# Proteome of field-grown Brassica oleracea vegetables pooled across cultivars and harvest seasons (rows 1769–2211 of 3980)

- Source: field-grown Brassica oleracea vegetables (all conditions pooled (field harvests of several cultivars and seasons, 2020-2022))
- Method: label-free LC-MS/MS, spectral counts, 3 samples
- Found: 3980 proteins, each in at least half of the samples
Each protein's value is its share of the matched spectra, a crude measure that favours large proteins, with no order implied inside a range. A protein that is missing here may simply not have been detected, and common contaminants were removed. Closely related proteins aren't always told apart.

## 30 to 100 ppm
- Bo00613s060.1
- Bo00969s010.1
- Bo02404s010.1 – protein phosphatase 2A subunit A3
- Bo1g002340.1 – V-type proton ATPase subunit a
- Bo1g007240.1
- Bo1g016210.1
- Bo1g019700.1 – dual specificity protein phosphatase-related
- Bo1g078540.1
- Bo1g080200.1 – Branched-chain-amino-acid aminotransferase
- Bo1g139760.1
- Bo1g154800.1 – UTP--glucose-1-phosphate uridylyltransferase 2
- Bo2g002730.1 – Glutathione S-transferase family protein
- Bo2g018420.1
- Bo3g023590.1
- Bo3g024050.1 – ubiquitin-conjugating enzyme 27
- Bo3g036070.1 – Serine/threonine-protein phosphatase
- Bo3g039900.1
- Bo3g041810.1
- Bo3g055310.1 – Non-specific serine/threonine protein kinase
- Bo3g062800.1
- Bo3g129870.1 – isovaleryl-CoA-dehydrogenase
- Bo3g132960.1 – RAB GTPase homolog A2C
- Bo3g181390.1 – Ubiquitin carboxyl-terminal hydrolase 6
- Bo4g019790.1
- Bo4g097090.1
- Bo4g107710.1
- Bo4g175980.1
- Bo4g187760.1 – Peptidyl-prolyl cis-trans isomerase
- Bo5g009990.1 – Phytochrome
- Bo5g020550.1
- Bo5g027160.1 – Uncharacterized protein
- Bo5g029070.1 – Endoglucanase
- Bo5g052250.1 – Glucose-1-phosphate adenylyltransferase
- Bo5g116920.1
- Bo5g127390.1 – ARM repeat superfamily protein
- Bo5g146880.1 – DNA-binding storekeeper protein-related transcriptional regulator
- Bo6g004630.1
- Bo6g039440.1 – Histone H2A
- Bo6g044020.1 – general regulatory factor 11
- Bo6g074400.1 – Uncharacterized protein
- Bo6g083710.1 – Uncharacterized protein
- Bo7g067360.1 – Tubulin beta chain
- Bo7g097780.1 – prefoldin 5
- Bo7g098290.1 – exocyst subunit exo70 family protein E2
- Bo7g104870.1 – ATP-dependent Clp protease proteolytic subunit
- Bo7g106470.1 – Uncharacterized protein
- Bo7g108940.1 – 4-hydroxybenzoate polyprenyltransferase, mitochondrial
- Bo7g111430.1 – protochlorophyllide oxidoreductase B
- Bo7g117930.1 – FAD-linked oxidases family protein
- Bo7g118260.1 – LOCATED IN: cytosol, plasma membrane
- Bo8g058730.1
- Bo8g087320.1 – Uncharacterized protein
- Bo8g091700.1 – Eukaryotic translation initiation factor 3 subunit E
- Bo8g106490.1
- Bo8g108220.1 – ATP-dependent Clp protease proteolytic subunit
- Bo9g024490.1 – Thioredoxin reductase
- Bo9g066940.1
- Bo9g076240.1 – photosystem II subunit Q-2
- Bo9g133160.1
- Bo9g144760.1
- Bo9g161880.1 – ATP binding
- XP_013583487.1 – uncharacterized protein C167.05-like isoform X2
- XP_013583535.1 – histone H1.1
- XP_013583539.1 – auxin transport protein BIG
- XP_013583640.1 – mitochondrial import receptor subunit TOM20-2-like
- XP_013583670.1 – carboxyvinyl-carboxyphosphonate phosphorylmutase, chloroplastic
- XP_013583728.1 – 60S ribosomal protein L27a-2-like
- XP_013583863.1 – universal stress protein A-like protein
- XP_013584005.1 – malignant T-cell-amplified sequence 1 homolog
- XP_013584173.1 – acyl carrier protein, chloroplastic
- XP_013584200.1 – uncharacterized protein LOC106293071
- XP_013584320.1 – probable methyltransferase PMT8
- XP_013584889.1 – flowering locus K homology domain
- XP_013585535.1 – rab proteins geranylgeranyltransferase component A 2
- XP_013585625.1 – 60S acidic ribosomal protein P1-3
- XP_013585629.1 – soluble inorganic pyrophosphatase 1 isoform X1
- XP_013585649.1 – protein TOPLESS isoform X1
- XP_013585791.1 – AP-4 complex subunit epsilon
- XP_013585809.1 – putative pterin-4-alpha-carbinolamine dehydratase
- XP_013585919.1 – protein argonaute 1-like
- XP_013585929.1 – AP-4 complex subunit epsilon-like
- XP_013586001.1 – SNF1-related protein kinase catalytic subunit alpha KIN10-like isoform X1
- XP_013586195.1 – UDP-D-xylose:L-fucose alpha-1,3-D-xylosyltransferase 1
- XP_013586358.1 – UDP-glycosyltransferase 88A1
- XP_013586416.1 – peptidyl-prolyl cis-trans isomerase CYP38, chloroplastic
- XP_013586493.1 – TOM1-like protein 2
- XP_013586582.1 – ATP sulfurylase 1, chloroplastic-like
- XP_013586697.1 – glyoxylate/succinic semialdehyde reductase 2, chloroplastic
- XP_013586727.1 – mannosyl-oligosaccharide 1,2-alpha-mannosidase MNS3
- XP_013586778.1 – pre-mRNA-processing factor 39 isoform X1
- XP_013586781.1 – huntingtin-interacting protein K
- XP_013586940.1 – cinnamoyl-CoA reductase 1
- XP_013586969.1 – probable mitochondrial-processing peptidase subunit beta isoform X1
- XP_013587114.1 – histone H1-like
- XP_013587155.1 – cystathionine gamma-synthase 1, chloroplastic-like
- XP_013587201.1 – low-temperature-induced cysteine proteinase
- XP_013587214.1 – actin-related protein 4
- XP_013587257.1 – glutamate--glyoxylate aminotransferase 1-like
- XP_013587268.1 – multiple inositol polyphosphate phosphatase 1 isoform X1
- XP_013587284.1 – caldesmon
- XP_013587297.1 – uncharacterized protein LOC106295850
- XP_013587432.1 – acyl-CoA-binding domain-containing protein 4 isoform X1
- XP_013587488.1 – inosine-5'-monophosphate dehydrogenase 2
- XP_013587489.1 – ubiquitin carboxyl-terminal hydrolase 14 isoform X1
- XP_013587531.1 – 40S ribosomal protein S7-like
- XP_013587571.1 – uncharacterized protein YMR315W
- XP_013587604.1 – probable alkaline/neutral invertase D
- XP_013587893.1 – carboxyvinyl-carboxyphosphonate phosphorylmutase, chloroplastic
- XP_013587973.1 – PLASMODESMATA CALLOSE-BINDING PROTEIN 4
- XP_013588019.1 – ribulose bisphosphate carboxylase small chain F1, chloroplastic-like
- XP_013588126.1 – ESCRT-related protein CHMP1B-like
- XP_013588148.1 – putative methyltransferase DDB_G0268948
- XP_013588267.1 – diaminopimelate epimerase, chloroplastic
- XP_013588434.1 – SKP1-like protein 1A
- XP_013588593.1 – WPP domain-containing protein 2
- XP_013589647.1 – uncharacterized protein LOC106298074
- XP_013589835.1 – UPF0160 protein-like
- XP_013589855.1 – RNA-binding protein 8A-B-like
- XP_013589892.1 – cell wall / vacuolar inhibitor of fructosidase 1
- XP_013589930.1 – 3-deoxy-manno-octulosonate cytidylyltransferase, mitochondrial-like
- XP_013590063.1 – ras-related protein RABC1
- XP_013590077.1 – 50S ribosomal protein L31, chloroplastic
- XP_013590220.1 – peroxiredoxin-2B-like
- XP_013590439.1 – uncharacterized protein LOC106298853
- XP_013591126.1 – protein ASPARTIC PROTEASE IN GUARD CELL 2
- XP_013591574.1 – 30S ribosomal protein 3-1, chloroplastic-like
- XP_013591745.1 – DJ-1 protein homolog F
- XP_013591773.1 – serine-threonine kinase receptor-associated protein-like
- XP_013591796.1 – serine/threonine-protein phosphatase PP2A-5 catalytic subunit
- XP_013591798.1 – pectinesterase 1
- XP_013591918.1 – dolichyl-diphosphooligosaccharide--protein glycosyltransferase subunit STT3B
- XP_013592112.1 – patellin-3 isoform X1
- XP_013592154.1 – NADP-dependent malic enzyme 4, chloroplastic
- XP_013592161.1 – long chain acyl-CoA synthetase 9, chloroplastic
- XP_013592215.1 – protein FAM188A
- XP_013592280.1 – glycine--tRNA ligase 2, chloroplastic/mitochondrial isoform X1
- XP_013592480.1 – uncharacterized protein LOC106300797
- XP_013592563.1 – transmembrane protein 87B
- XP_013592771.1 – V-type proton ATPase subunit B1
- XP_013592883.1 – probable lactoylglutathione lyase, chloroplast
- XP_013593175.1 – nuclear transport factor 2
- XP_013593244.1 – probable NAD(P)H dehydrogenase (quinone) FQR1-like 2
- XP_013593381.1 – ras-related protein RABA1c
- XP_013593497.1 – syntaxin-32-like
- XP_013593576.1 – NADP-dependent malic enzyme 3
- XP_013593679.1 – cysteine-rich repeat secretory protein 55
- XP_013593709.1 – zinc finger CCCH domain-containing protein 21
- XP_013593977.1 – 60S ribosomal protein L27a-2
- XP_013595044.1 – serine/threonine protein phosphatase 2A 59 kDa regulatory subunit B' gamma isoform
- XP_013595196.1 – coatomer subunit alpha-1-like
- XP_013595446.1 – L-lactate dehydrogenase B-like
- XP_013595875.1 – 40S ribosomal protein S27-2
- XP_013595980.1 – phosphopantetheine adenylyltransferase
- XP_013596746.1 – pantothenate kinase 2
- XP_013596986.1 – magnesium-chelatase subunit ChlI-1, chloroplastic
- XP_013597008.1 – calreticulin-1-like
- XP_013597503.1 – endoplasmin homolog
- XP_013597523.1 – probable methyltransferase PMT24
- XP_013597610.1 – uncharacterized protein LOC106305776
- XP_013597659.1 – glutathionyl-hydroquinone reductase YqjG isoform X1
- XP_013597665.1 – eukaryotic peptide chain release factor subunit 1-1
- XP_013597931.1 – derlin-1
- XP_013597951.1 – subtilisin-like protease SBT1.6
- XP_013597989.1 – gamma-soluble NSF attachment protein
- XP_013598184.1 – uncharacterized protein LOC106306203 isoform X1
- XP_013598283.1 – tetraspanin-18
- XP_013598305.1 – golgin candidate 6 isoform X1
- XP_013598619.1 – bifunctional epoxide hydrolase 2-like
- XP_013598925.1 – putative glucose-6-phosphate 1-epimerase isoform X1
- XP_013599016.1 – cytochrome P450 84A1-like
- XP_013599070.1 – putative beta-glucosidase 5
- XP_013599213.1 – mitochondrial Rho GTPase 1
- XP_013599261.1 – probable 2,3-bisphosphoglycerate-independent phosphoglycerate mutase isoform X1
- XP_013599332.1 – ras-related protein RABA4b
- XP_013599422.1 – isocitrate dehydrogenase
- XP_013599478.1 – AP-4 complex subunit mu
- XP_013599552.1 – receptor for activated C kinase 1A-like
- XP_013599611.1 – sucrose nonfermenting 4-like protein
- XP_013599613.1 – calcium-dependent protein kinase 5
- XP_013599752.1 – stem-specific protein TSJT1-like
- XP_013599755.1 – LETM1 and EF-hand domain-containing protein 1, mitochondrial
- XP_013599935.1 – signal recognition particle 19 kDa protein
- XP_013599944.1 – protein STRICTOSIDINE SYNTHASE-LIKE 10
- XP_013599963.1 – calreticulin-2
- XP_013599970.1 – chaperone protein dnaJ 10-like isoform X1
- XP_013600006.1 – fruit protein pKIWI502-like
- XP_013600026.1 – gamma carbonic anhydrase 1, mitochondrial
- XP_013600046.1 – ATP-dependent Clp protease proteolytic subunit-related protein 3, chloroplastic-like
- XP_013600257.1 – aldo-keto reductase family 4 member C11
- XP_013600454.1 – ubiquitin-conjugating enzyme E2 variant 1D isoform X1
- XP_013600577.1 – 50S ribosomal protein L19-1, chloroplastic
- XP_013600842.1 – importin-4
- XP_013601020.1 – molybdate-anion transporter-like
- XP_013601235.1 – probable methyltransferase PMT14
- XP_013601353.1 – glucan endo-1,3-beta-glucosidase 12
- XP_013601498.1 – guanine nucleotide exchange factor SPIKE 1
- XP_013601556.1 – L-arabinokinase isoform X1
- XP_013602101.1 – plastocyanin
- XP_013602117.1 – glucan endo-1,3-beta-glucosidase 1
- XP_013603320.1 – UDP-glycosyltransferase 73B1
- XP_013603797.1 – V-type proton ATPase subunit H-like
- XP_013604012.1 – bifunctional aspartate aminotransferase and glutamate/aspartate-prephenate aminotransferase-like isoform X1
- XP_013604046.1 – probable alpha,alpha-trehalose-phosphate synthase
- XP_013604177.1 – probable splicing factor 3A subunit 1
- XP_013604285.1 – uncharacterized protein LOC106311602
- XP_013604291.1 – uncharacterized protein LOC106311609
- XP_013604374.1 – serine/threonine-protein phosphatase BSL2 isoform X1
- XP_013604498.1 – DNA ligase 1-like isoform X1
- XP_013604502.1 – far upstream element-binding protein 1
- XP_013604513.1 – cell division protein FtsZ homolog 2-2, chloroplastic
- XP_013604547.1 – bifunctional purple acid phosphatase 26 isoform X1
- XP_013604672.1 – 31 kDa ribonucleoprotein, chloroplastic-like
- XP_013604699.1 – immunoglobulin A1 protease autotransporter-like isoform X1
- XP_013604766.1 – BAHD acyltransferase At5g47980-like
- XP_013604789.1 – phenylalanine--tRNA ligase alpha subunit, cytoplasmic
- XP_013604798.1 – aquaporin PIP2-7
- XP_013604926.1 – probable methyltransferase PMT8
- XP_013605089.1 – alpha-galactosidase 3 isoform X1
- XP_013605143.1 – acylamino-acid-releasing enzyme-like
- XP_013605170.1 – dynamin-2B
- XP_013605478.1 – V-type proton ATPase subunit C
- XP_013605507.1 – U2 small nuclear ribonucleoprotein A'-like
- XP_013605559.1 – dynamin-related protein 1E
- XP_013605576.1 – uncharacterized protein LOC106312559
- XP_013605716.1 – uncharacterized protein LOC106312660
- XP_013605761.1 – glucan endo-1,3-beta-glucosidase-like
- XP_013605860.1 – chlorophyll a-b binding protein CP24, chloroplastic-like
- XP_013605958.1 – glucan endo-1,3-beta-glucosidase 8
- XP_013606212.1 – quinone oxidoreductase
- XP_013606243.1 – 50S ribosomal protein L15, chloroplastic-like
- XP_013606297.1 – uncharacterized protein LOC106313105
- XP_013606329.1 – threonine--tRNA ligase, mitochondrial
- XP_013606384.1 – nucleosome assembly protein 1
- XP_013606602.1 – histone H2B.10
- XP_013606631.1 – 26S proteasome non-ATPase regulatory subunit 7 homolog A
- XP_013606676.1 – pentatricopeptide repeat-containing protein At4g35850, mitochondrial
- XP_013606688.1 – ras-related protein RABB1b-like
- XP_013606804.1 – acetyl-CoA acetyltransferase, cytosolic 1
- XP_013607044.1 – germin-like protein 1
- XP_013607099.1 – polygalacturonase inhibitor 1-like
- XP_013607135.1 – uncharacterized protein LOC106313772
- XP_013607316.1 – phosphatidylserine decarboxylase proenzyme 3
- XP_013608564.1 – uncharacterized protein LOC106315382
- XP_013608703.1 – phototropin-2 isoform X1
- XP_013608730.1 – protein NDR1
- XP_013608818.1 – MOB kinase activator-like 1A
- XP_013609020.1 – dehydrin Rab18-like
- XP_013609041.1 – electron transfer flavoprotein subunit beta, mitochondrial
- XP_013609051.1 – trithorax group protein osa-like
- XP_013609104.1 – 60S ribosomal protein L35-4-like
- XP_013609410.1 – probable protein Pop3
- XP_013609933.1 – annexin D6
- XP_013609937.1 – probable serine/threonine-protein kinase At4g35230
- XP_013610844.1 – conserved oligomeric Golgi complex subunit 1
- XP_013610880.1 – dihydrolipoyllysine-residue acetyltransferase component 4 of pyruvate dehydrogenase complex, chloroplastic-like
- XP_013610982.1 – serine/arginine-rich splicing factor SR34B-like isoform X1
- XP_013611079.1 – glutamic acid-rich protein-like
- XP_013611182.1 – probable mitochondrial import inner membrane translocase subunit TIM21
- XP_013611277.1 – uncharacterized protein LOC106317992
- XP_013611383.1 – probable serine/threonine-protein kinase At5g41260
- XP_013611530.1 – mediator of RNA polymerase II transcription subunit 15
- XP_013611602.1 – 60S ribosomal protein L4-2
- XP_013611686.1 – WEB family protein At5g16730, chloroplastic
- XP_013611722.1 – U1 small nuclear ribonucleoprotein 70 kDa-like
- XP_013611937.1 – beta-glucosidase BoGH3B-like
- XP_013611961.1 – protein SGT1 homolog B-like isoform X1
- XP_013612022.1 – bifunctional epoxide hydrolase 2
- XP_013612062.1 – sorbitol dehydrogenase
- XP_013612145.1 – external alternative NAD(P)H-ubiquinone oxidoreductase B2, mitochondrial
- XP_013612207.1 – pyrrolidone-carboxylate peptidase 1
- XP_013612330.1 – suppressor protein STM1-like
- XP_013612361.1 – 5'-nucleotidase domain-containing protein 4-like
- XP_013612477.1 – protein EXORDIUM-like 2
- XP_013612547.1 – 3-oxoacyl-[acyl-carrier-protein] synthase III, chloroplastic
- XP_013612579.1 – ADP-ribosylation factor-like protein 8A
- XP_013612637.1 – WEB family protein At5g55860
- XP_013612860.1 – probable pectinesterase/pectinesterase inhibitor 51
- XP_013612938.1 – glutathione synthetase, chloroplastic
- XP_013613066.1 – 60S acidic ribosomal protein P3-2-like
- XP_013613118.1 – ABC transporter F family member 3
- XP_013613295.1 – polyadenylate-binding protein RBP45A
- XP_013613355.1 – UDP-glycosyltransferase 91C1-like
- XP_013613466.1 – uncharacterized protein LOC106319630
- XP_013613590.1 – linoleate 9S-lipoxygenase 1
- XP_013613801.1 – 21 kDa seed protein-like
- XP_013613985.1 – transcription factor BTF3 homolog 4
- XP_013614193.1 – flavonol synthase 3-like
- XP_013614540.1 – cullin-1-like isoform X1
- XP_013614745.1 – histone deacetylase HDT2-like
- XP_013614828.1 – GEM-like protein 5
- XP_013614869.1 – cold shock domain-containing protein 3-like
- XP_013614904.1 – ATP synthase subunit delta', mitochondrial-like
- XP_013614909.1 – protein TIC 40, chloroplastic
- XP_013614976.1 – 50S ribosomal protein L24, chloroplastic
- XP_013615701.1 – carbamoyl-phosphate synthase small chain, chloroplastic
- XP_013615858.1 – probable bifunctional methylthioribulose-1-phosphate dehydratase/enolase-phosphatase E1
- XP_013616286.1 – cell division protein FtsZ homolog 1, chloroplastic
- XP_013616298.1 – fasciclin-like arabinogalactan protein 13
- XP_013616400.1 – uric acid degradation bifunctional protein TTL isoform X3
- XP_013616407.1 – probable serine/threonine-protein kinase At5g41260
- XP_013616410.1 – mannose-1-phosphate guanyltransferase alpha-like isoform X1
- XP_013616637.1 – uncharacterized protein LOC106323019
- XP_013616874.1 – ATP synthase subunit epsilon, mitochondrial-like
- XP_013618113.1 – 60S ribosomal protein L10a-3-like
- XP_013618229.1 – NAD(P)H dehydrogenase (quinone) FQR1-like
- XP_013618230.1 – cytochrome b5-like
- XP_013618232.1 – 3-isopropylmalate dehydrogenase 3, chloroplastic isoform X1
- XP_013618318.1 – probable methyltransferase PMT26
- XP_013618559.1 – uncharacterized protein LOC106325080 isoform X1
- XP_013618905.1 – monothiol glutaredoxin-S15, mitochondrial-like
- XP_013620383.1 – ATPase 11, plasma membrane-type
- XP_013620571.1 – calcium-transporting ATPase 8, plasma membrane-type
- XP_013620595.1 – regulator of nonsense transcripts 1 homolog
- XP_013620744.1 – eukaryotic translation initiation factor 3 subunit A
- XP_013621020.1 – ER membrane protein complex subunit 1
- XP_013621137.1 – early nodulin-like protein 2
- XP_013621171.1 – ultraviolet-B receptor UVR8
- XP_013621173.1 – 65-kDa microtubule-associated protein 1-like
- XP_013621261.1 – protein disulfide isomerase-like 1-4
- XP_013621273.1 – anthranilate phosphoribosyltransferase
- XP_013621285.1 – thaumatin-like protein 1
- XP_013621392.1 – calcium-dependent protein kinase 21
- XP_013621472.1 – phosphoglycerate kinase, cytosolic
- XP_013621498.1 – glucan endo-1,3-beta-glucosidase 2 isoform X1
- XP_013621534.1 – very-long-chain 3-oxoacyl-CoA reductase 1
- XP_013621546.1 – uncharacterized protein LOC106327818 isoform X1
- XP_013621608.1 – glutathionyl-hydroquinone reductase YqjG-like isoform X1
- XP_013621667.1 – COBW domain-containing protein 1
- XP_013621730.1 – signal recognition particle subunit SRP68
- XP_013621830.1 – probable sucrose-phosphatase 2
- XP_013621854.1 – peptidyl-prolyl cis-trans isomerase CYP71
- XP_013622013.1 – ultraviolet-B receptor UVR8
- XP_013622125.1 – proline iminopeptidase
- XP_013622193.1 – auxin-induced in root cultures protein 12-like
- XP_013622239.1 – 7-dehydrocholesterol reductase
- XP_013622299.1 – acid phosphatase 1-like
- XP_013622317.1 – ER membrane protein complex subunit 8/9 homolog
- XP_013622546.1 – hypersensitive-induced response protein 1
- XP_013622565.1 – protein HOMOLOG OF MAMMALIAN LYST-INTERACTING PROTEIN 5
- XP_013622700.1 – isocitrate dehydrogenase
- XP_013622728.1 – uncharacterized protein LOC106328766
- XP_013622995.1 – ACT domain-containing protein ACR12
- XP_013623074.1 – uncharacterized protein LOC106329049 isoform X1
- XP_013623096.1 – endochitinase CH25-like
- XP_013623146.1 – reticulon-4-interacting protein 1, mitochondrial-like
- XP_013624487.1 – 40S ribosomal protein S11-3-like
- XP_013625029.1 – probable LRR receptor-like serine/threonine-protein kinase At1g56140
- XP_013625072.1 – uncharacterized protein LOC106331301
- XP_013625258.1 – proteasome subunit alpha type-6-B-like
- XP_013625266.1 – syntaxin-132
- XP_013625392.1 – ras-related protein RABD1
- XP_013625404.1 – ubiquitin-fold modifier-conjugating enzyme 1-like
- XP_013625670.1 – peptidyl-prolyl cis-trans isomerase Pin1-like
- XP_013625971.1 – uncharacterized protein LOC106332058
- XP_013626300.1 – basic endochitinase CHB4-like
- XP_013626563.1 – mediator of RNA polymerase II transcription subunit 37f-like
- XP_013627087.1 – uncharacterized protein LOC106333157
- XP_013627129.1 – copper transport protein ATX1-like
- XP_013627382.1 – myrosinase-binding protein 2-like
- XP_013628118.1 – magnesium-chelatase subunit ChlH, chloroplastic
- XP_013628295.1 – asparagine--tRNA ligase, cytoplasmic 1-like
- XP_013628306.1 – uncharacterized protein LOC106334552
- XP_013628456.1 – serine hydroxymethyltransferase 3, chloroplastic
- XP_013628665.1 – ubiquitin-activating enzyme E1 1-like
- XP_013628676.1 – 187-kDa microtubule-associated protein AIR9
- XP_013628696.1 – aldose 1-epimerase
- XP_013628858.1 – probable acetyltransferase NATA1-like
- XP_013628997.1 – endoglucanase 25
- XP_013629158.1 – threonine synthase 1, chloroplastic-like
- XP_013629346.1 – conserved oligomeric Golgi complex subunit 4
- XP_013629453.1 – coatomer subunit beta'-3 isoform X1
- XP_013629507.1 – WEB family protein At5g16730, chloroplastic-like
- XP_013629548.1 – probable pectinesterase/pectinesterase inhibitor 51 isoform X1
- XP_013629588.1 – E3 UFM1-protein ligase 1 homolog
- XP_013629735.1 – probable protein phosphatase 2C 59 isoform X1
- XP_013629759.1 – serine hydroxymethyltransferase 1, mitochondrial isoform X1
- XP_013629871.1 – heterogeneous nuclear ribonucleoprotein 1
- XP_013630132.1 – uncharacterized protein At3g49720 isoform X1
- XP_013630217.1 – uncharacterized protein At2g34160-like
- XP_013630269.1 – molybdopterin biosynthesis protein CNX1
- XP_013630323.1 – mitogen-activated protein kinase 6-like
- XP_013630470.1 – mitogen-activated protein kinase kinase 4
- XP_013630649.1 – glutamate--tRNA ligase, chloroplastic/mitochondrial
- XP_013630687.1 – serine carboxypeptidase-like 42
- XP_013630705.1 – monocopper oxidase-like protein SKU5
- XP_013630847.1 – uncharacterized protein LOC106336546
- XP_013630913.1 – COP9 signalosome complex subunit 2
- XP_013631187.1 – uncharacterized protein LOC106336793
- XP_013631188.1 – pyruvate kinase, cytosolic isozyme
- XP_013631340.1 – clathrin light chain 2-like
- XP_013631408.1 – uncharacterized protein At2g27730, mitochondrial
- XP_013631414.1 – serine/threonine-protein phosphatase 5 isoform X1
- XP_013631587.1 – putative amidohydrolase YtcJ
- XP_013631631.1 – ribose-phosphate pyrophosphokinase 5, chloroplastic
- XP_013631661.1 – 30S ribosomal protein 2, chloroplastic-like
- XP_013631671.1 – LIM domain-containing protein WLIM2a
- XP_013631826.1 – histone H1.2
- XP_013631849.1 – 3-isopropylmalate dehydratase small subunit 3-like
- XP_013631851.1 – malonyl CoA-acyl carrier protein transacylase-like isoform X2
- XP_013631967.1 – eukaryotic translation initiation factor 6-2
- XP_013632189.1 – caffeic acid 3-O-methyltransferase
- XP_013632701.1 – probable inactive receptor kinase At3g02880
- XP_013633071.1 – polyadenylate-binding protein-interacting protein 2
- XP_013633541.1 – TBCC domain-containing protein 1-like
- XP_013633630.1 – small EDRK-rich factor 2
- XP_013634053.1 – uncharacterized protein LOC106339734
- XP_013634098.1 – thylakoid lumenal 15 kDa protein 1, chloroplastic isoform X1
- XP_013634329.1 – leucoanthocyanidin dioxygenase
- XP_013635692.1 – bifunctional epoxide hydrolase 2-like
- XP_013635769.1 – 40S ribosomal protein S10-1
- XP_013635928.1 – aldo-keto reductase family 4 member C8
- XP_013636081.1 – uncharacterized protein LOC106341884
- XP_013636208.1 – ribulose bisphosphate carboxylase/oxygenase activase, chloroplastic
- XP_013636216.1 – cystathionine beta-lyase, chloroplastic
- XP_013636291.1 – upstream activation factor subunit UAF30
- XP_013636342.1 – uncharacterized protein LOC106342070
- XP_013636409.1 – transmembrane 9 superfamily member 12
- XP_013636454.1 – microsomal glutathione S-transferase 3-like
- XP_013636573.1 – L-type lectin-domain containing receptor kinase IV.1-like
- XP_013636663.1 – translation initiation factor eIF-2B subunit epsilon-like
- XP_013636695.1 – protein argonaute 4
- XP_013636802.1 – protein SLOW GREEN 1, chloroplastic
- XP_013636816.1 – V-type proton ATPase subunit a2 isoform X1
- XP_013637154.1 – calvin cycle protein CP12-1, chloroplastic-like
- XP_013637225.1 – cell division protein FtsZ homolog 2-1, chloroplastic isoform X1
- XP_013637589.1 – transcription factor Pur-alpha 1
- XP_013637644.1 – 3-phosphoshikimate 1-carboxyvinyltransferase, chloroplastic
- XP_013637705.1 – dehydrogenase/reductase SDR family member 7-like
- XP_013637710.1 – syntaxin-71
- XP_013637726.1 – dihydropyrimidine dehydrogenase (NADP(+)), chloroplastic
- XP_013637734.1 – selenoprotein H
- XP_013637773.1 – plant UBX domain-containing protein 7
- XP_013637877.1 – cytosolic Fe-S cluster assembly factor NBP35
- XP_013637920.1 – auxin-repressed 12.5 kDa protein
- XP_013637949.1 – MLP-like protein 328
- XP_013637961.1 – ras-related protein RABB1c
- XP_013638360.1 – uncharacterized protein LOC106343639
- XP_013638420.1 – phosphoserine phosphatase, chloroplastic
- XP_013638622.1 – probable low-specificity L-threonine aldolase 2 isoform X1
- XP_013638753.1 – photosystem II repair protein PSB27-H1, chloroplastic
- XP_013638843.1 – putative DNA-binding protein At1g48610
- YP_004927480.1 – nad9 (mitochondrion)
- YP_004927501.1 – nad7 (mitochondrion)